Title: Cavia porcellus Uncharacterized protein (PTPRG)

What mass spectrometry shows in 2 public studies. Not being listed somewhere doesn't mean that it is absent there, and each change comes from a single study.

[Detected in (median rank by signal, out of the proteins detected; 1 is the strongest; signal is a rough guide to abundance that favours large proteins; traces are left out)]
  choroid [no. 1400 of 6700 (1 study)]
  sclera [no. 1800 of 6100 (1 study)]
  retina [no. 4100 of 6600 (1 study)]

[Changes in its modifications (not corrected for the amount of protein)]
  S1175 phosphorylation (XP_003480180.1): left ventricle free wall of guinea pig hearts; aortic constriction plus isoproterenol heart failure vs sham control: 1.5-fold higher (n=4)